**Caenorhabditis elegans gei-8 Nuclear receptor corepressor 1**

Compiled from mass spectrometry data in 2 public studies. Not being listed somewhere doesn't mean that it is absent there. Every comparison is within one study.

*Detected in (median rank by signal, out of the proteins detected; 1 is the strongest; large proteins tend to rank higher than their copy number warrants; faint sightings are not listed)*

  dauer larva — rank 420 of 3100 (1 study)
  larva — rank 1900 of 3300 (1 study)
  L4 larva — rank 3800 of 6000 (1 study)

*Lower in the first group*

  whole daf-2(e1370) mutant Caenorhabditis elegans larvae; L3 larvae (exiting dauer) vs dauer larvae: 35× (n=3)